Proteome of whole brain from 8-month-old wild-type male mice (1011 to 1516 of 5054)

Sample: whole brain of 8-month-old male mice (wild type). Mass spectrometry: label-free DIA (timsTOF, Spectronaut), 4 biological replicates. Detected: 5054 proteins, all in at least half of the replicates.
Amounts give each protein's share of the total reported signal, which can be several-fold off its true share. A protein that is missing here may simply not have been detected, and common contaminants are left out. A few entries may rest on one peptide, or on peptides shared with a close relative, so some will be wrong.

Gene name	Abundance (%)
Ppfia2	0.014
H1-0	0.014
Ndufa5	0.014
Myl12b	0.014
Plcb4	0.014
Appl1	0.014
Tpt1	0.014
Myef2	0.014
Psd3	0.014
Ap1m1	0.014
Nrxn1	0.014
Dync1i1	0.014
Pip4k2a	0.014
Mpst	0.014
Naxd	0.014
Ppp1r9b	0.014
Cdk5	0.014
Myo6	0.014
Usp7	0.014
Xpnpep1	0.014
Crocc	0.014
Selenbp1	0.014
Wdr47	0.014
Ftl1	0.014
Hapln2	0.014
Ube2m	0.014
Gucy1b1	0.014
Tesc	0.014
Psmd5	0.014
Gdap1l1	0.014
Ttc7b	0.014
Gnb5	0.014
Rps6	0.014
Clip1	0.014
Bcas1	0.014
Rapgef2	0.014
Hepacam	0.014
Rnpep	0.014
Ppa2	0.014
Ngef	0.014
Upf1	0.014
Anks1b	0.014
Pcdh1	0.014
Farp1	0.014
Prkar1b	0.014
Ilf3	0.014
Eif3c	0.014
Rab3gap2	0.014
Agap2	0.014
Ampd2	0.014
Por	0.014
Timm44	0.014
Tnik	0.014
Rpl12	0.014
Lgalsl	0.014
Hagh	0.013
Psmd9	0.013
Hspa1a	0.013
Gripap1	0.013
Ubxn6	0.013
Ube2l3	0.013
Hexb	0.013
Psip1	0.013
Cryab	0.013
Ppp2r5e	0.013
Ncs1	0.013
Ndufb11	0.013
Ppp5c	0.013
Ptpra	0.013
Rpl27a	0.013
Ppp2r5d	0.013
Trio	0.013
Ppt1	0.013
Hdgf	0.013
Nptx1	0.013
Dtna	0.013
Erc1	0.013
Ap1g1	0.013
Rhog	0.013
Nme2	0.013
Hip1r	0.013
Snx27	0.013
Epm2aip1	0.013
Uqcr10	0.013
Mtpn	0.013
Cab39l	0.013
Psmb1	0.013
Vapb	0.013
Rtcb	0.013
Itpka	0.013
Wbp2	0.013
Srsf4	0.013
Elavl1	0.013
Ndufb3	0.013
Ppm1a	0.013
Gps1	0.013
Rps2	0.013
Lin7c	0.013
Elavl2	0.013
Srm	0.013
Nos1	0.013
Smap1	0.013
Pacsin2	0.013
Abi1	0.013
Atxn10	0.013
Grm2	0.013
Rpl31	0.013
Grm3	0.013
Tagln2	0.013
Rab3gap1	0.013
Rars1	0.013
Gdap1	0.013
Sf3b1	0.013
Acaa1a	0.013
Prepl	0.012
Tjp1	0.012
Mmut	0.012
Agk	0.012
Rims1	0.012
Rogdi	0.012
Paics	0.012
Mtarc2	0.012
Ak4	0.012
H2ac21	0.012
Psmd6	0.012
Cbr3	0.012
Ak5	0.012
Syt7	0.012
Xpo1	0.012
Strn	0.012
Rab18	0.012
Ppp1r9a	0.012
Sorbs1	0.012
Prp4k	0.012
Sar1a	0.012
Lrrc47	0.012
Padi2	0.012
Pde10a	0.012
Acot9	0.012
Rpl15	0.012
Slc6a17	0.012
Rps14	0.012
Psma6	0.012
Tmx2	0.012
Sugt1	0.012
Sfxn1	0.012
Map2k2	0.012
Hnrnph1	0.012
Pspc1	0.012
Mat2b	0.012
Gk	0.012
Tpr	0.012
Pdk2	0.012
Actr3b	0.012
Acaca	0.012
Snx3	0.012
Dip2b	0.012
Nampt	0.012
Decr1	0.012
Ptbp2	0.012
Sri	0.012
Alad	0.012
Kctd16	0.012
Rpl18	0.012
Nebl	0.012
Fkbp4	0.012
Adss1	0.012
Ipo7	0.012
Lgi3	0.012
Ccar2	0.012
Atp5f1e	0.012
Anln	0.012
Arhgef7	0.012
Ivd	0.012
Sec31a	0.012
Vwa8	0.012
Srsf7	0.012
Capns1	0.012
Ndufs5	0.012
Phactr1	0.012
Tmem65	0.012
Rps5	0.012
Grin2b	0.012
Tollip	0.012
Ctnnd1	0.011
Srgap2	0.011
Chl1	0.011
Coro7	0.011
Nmt1	0.011
Ppm1h	0.011
Acot1	0.011
Rps15a	0.011
Tom1	0.011
Hsd17b4	0.011
Prps1	0.011
Mgst3	0.011
Epn1	0.011
Pde1a	0.011
Cdc42bpa	0.011
Chchd3	0.011
Cep170	0.011
Eif3l	0.011
Nptxr	0.011
Rps16	0.011
Cyb5r3	0.011
Kbtbd11	0.011
Lrrc8c	0.011
Lrrc57	0.011
Rps13	0.011
Cep170b	0.011
Pdia4	0.011
Srsf2	0.011
Rpl14	0.011
Inpp1	0.011
Acadm	0.011
Mapre1	0.011
Mfn2	0.011
Guk1	0.011
Cars1	0.011
Sacm1l	0.011
Llgl1	0.011
Uchl3	0.011
Dhrs1	0.011
Gtpbp1	0.011
Gria1	0.011
Tfg	0.011
Homer3	0.011
Lingo1	0.011
Sf3b3	0.011
Unc13a	0.011
Gart	0.011
Csde1	0.011
Oga	0.011
Stam	0.011
Dnajc11	0.011
Eml2	0.011
Diras2	0.011
Asah1	0.011
Camkk2	0.011
Acsl1	0.011
Adk	0.011
Nid1	0.011
Rpl26	0.011
Pdcd6	0.011
Nlgn2	0.011
Rgs6	0.011
Nfs1	0.011
Cdc42bpb	0.011
Psmb4	0.011
Hmox2	0.011
Ppp1ca	0.011
Sncg	0.011
Pfas	0.011
Ksr2	0.011
Esd	0.011
Vps51	0.011
Eif4g1	0.011
Prkcsh	0.011
Ddx6	0.011
Asap1	0.011
Col4a2	0.011
Copb1	0.011
Mcu	0.011
Kpna4	0.011
Mars1	0.011
U2af2	0.011
Adgrl3	0.011
Pin1	0.011
Cisd2	0.011
Blmh	0.011
G3bp2	0.011
Ddost	0.011
Tcerg1	0.011
Fubp1	0.011
Uggt1	0.011
Nmral1	0.011
Cst3	0.011
Ttyh1	0.011
Ilf2	0.011
Gaa	0.011
Psma4	0.01
Gria4	0.01
Arhgap35	0.01
Atad3a	0.01
Crkl	0.01
Ly6h	0.01
Tiprl	0.01
Lrrc59	0.01
Ckap4	0.01
Cracdl	0.01
Gss	0.01
Gng7	0.01
Syn3	0.01
Lars1	0.01
Mccc1	0.01
Hnrnpa0	0.01
Pdcd5	0.01
Sf3b2	0.01
Cul5	0.01
Timm13	0.01
Slc27a4	0.01
Ccdc124	0.01
Plxnb1	0.01
Mtx1	0.01
Abhd16a	0.01
Psmd12	0.01
Ntrk2	0.01
Tmx1	0.01
Ruvbl1	0.01
Vwa5a	0.01
Eci1	0.01
Hnrnpr	0.01
Elob	0.01
Fga	0.01
Tars1	0.01
Rap2b	0.01
Exoc7	0.01
Timm9	0.01
Nrxn3	0.01
Gabra1	0.01
H1-5	0.01
Klc2	0.01
Cyp46a1	0.01
Vps11	0.01
Psmd3	0.01
Iqsec2	0.01
Pa2g4	0.01
Hgs	0.01
Rpl23a	0.01
Rab5a	0.01
Gmfb	0.01
Ndufb7	0.01
Pitpnm2	0.01
Smap2	0.01
Scai	0.01
Rbmxl1	0.01
Ndrg4	0.01
Glrx	0.01
Dync1li2	0.01
H2az1/H2az2	0.01
Arl6ip5	0.01
Eif4g3	0.01
Adcy5	0.0099
Btbd17	0.0099
Eif4b	0.0099
Brk1	0.0099
Arpc5	0.0099
Cryz	0.0099
Map2k4	0.0099
Akr7a2	0.0099
Hapln4	0.0099
Rps11	0.0098
Mocs3	0.0098
Arhgap32	0.0098
Ndufb1	0.0098
Dlgap3	0.0098
Dnal1	0.0097
Rhot1	0.0097
Ide	0.0097
Marcks	0.0097
Cmpk2	0.0097
Rab5b	0.0097
Tpd52l2	0.0097
Tjp2	0.0097
Vps45	0.0096
Agrn	0.0096
Dclk2	0.0096
Sec22b	0.0096
Snta1	0.0096
Vcpip1	0.0096
Ykt6	0.0096
Akap5	0.0096
Vps26b	0.0096
Mpdz	0.0096
Dynlrb1	0.0096
Rab11fip5	0.0096
Gja1	0.0096
Hnrnpab	0.0096
Txnrd1	0.0095
Ermn	0.0095
Mat2a	0.0095
Farsa	0.0095
Vps29	0.0095
Hycc2	0.0095
Psme1	0.0095
Rabep1	0.0095
Pld3	0.0095
Atp5mk	0.0094
Api5	0.0094
Ssb	0.0094
Dnpep	0.0094
Diras1	0.0094
Ktn1	0.0094
Nedd8	0.0094
Cnksr2	0.0094
Elmo2	0.0094
Praf2	0.0094
Tnks1bp1	0.0093
Dhx15	0.0093
Srr	0.0093
Uba2	0.0093
Rad23b	0.0092
Aspa	0.0092
Gap43	0.0092
Npm1	0.0092
Rmdn3	0.0092
Stoml2	0.0092
Dpp3	0.0092
Cops3	0.0092
Acy1	0.0092
Psmb6	0.0092
Ptpn23	0.0091
Plxna1	0.0091
Twf1	0.0091
Clybl	0.0091
Sgta	0.0091
Snx2	0.0091
Dcps	0.0091
Ddah2	0.0091
Dlgap4	0.0091
Rps7	0.0091
Lama5	0.009
Mpp1	0.009
Pdk3	0.009
Rpn2	0.009
Sparcl1	0.009
Xpo7	0.009
Adgrl1	0.009
Fgg	0.009
Tbc1d24	0.0089
Armc1	0.0089
Actbl2	0.0089
Slc25a18	0.0089
Msn	0.0089
Psmc5	0.0089
Skt	0.0089
Snx12	0.0089
Tprg1l	0.0089
Adam23	0.0089
Pmpca	0.0089
Ranbp1	0.0089
Prpsap2	0.0088
Hook3	0.0088
Gopc	0.0088
Trappc3	0.0088
Vps4b	0.0088
Ppp2r5c	0.0088
Ruvbl2	0.0088
Src	0.0088
Timm29	0.0088
Ndrg1	0.0087
Cd200	0.0087
Dusp3	0.0087
Pepd	0.0087
Strn3	0.0087
Ptk2	0.0087
Stk39	0.0087
Rab21	0.0087
Abcb7	0.0086
Vps13c	0.0086
Tecr	0.0086
Caprin1	0.0086
Gfm1	0.0086
Suclg2	0.0086
Gclc	0.0086
Ablim2	0.0086
Ccdc6	0.0086
Pip4k2c	0.0086
Mtch1	0.0086
Map1s	0.0086
Psmb5	0.0085
Numbl	0.0085
Tbcb	0.0085
FAM120A	0.0085
Asap2	0.0085
Psma2	0.0085
Strn4	0.0085
Cdc37	0.0085
Osbpl1a	0.0085
Cnot1	0.0085
Dlgap1	0.0085
Pmm1	0.0085
Rbm14	0.0085
Slc6a9	0.0085
Rabgap1	0.0085
Pdap1	0.0085
Aldh18a1	0.0085
Aldh4a1	0.0085
Clint1	0.0085
Gsr	0.0085
Rapgef4	0.0084
Hint2	0.0084
Eif5	0.0084
Prune1	0.0084
Kars1	0.0084
Purg	0.0084
Ezr	0.0084
Slc25a23	0.0084
Tmpo	0.0084
Dctn4	0.0084
Nudcd3	0.0084
Fkbp3	0.0084
Anxa2	0.0084
Copb2	0.0084
Efr3b	0.0084
Ociad1	0.0084